## TPM2 – Uncharacterized protein in Cavia porcellus [A0A286Y151]

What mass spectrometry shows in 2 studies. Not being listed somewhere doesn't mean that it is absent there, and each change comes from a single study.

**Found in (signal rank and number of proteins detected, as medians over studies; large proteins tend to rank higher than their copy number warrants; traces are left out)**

• choroid	rank 56 of 6700 (1 study)
• sclera	rank 200 of 6100 (1 study)

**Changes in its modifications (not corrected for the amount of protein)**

• S283 phosphorylation (XP_003470903.1): aortic constriction plus isoproterenol heart failure vs sham control [left ventricle free wall of guinea pig hearts]: 1.7x higher (n=4)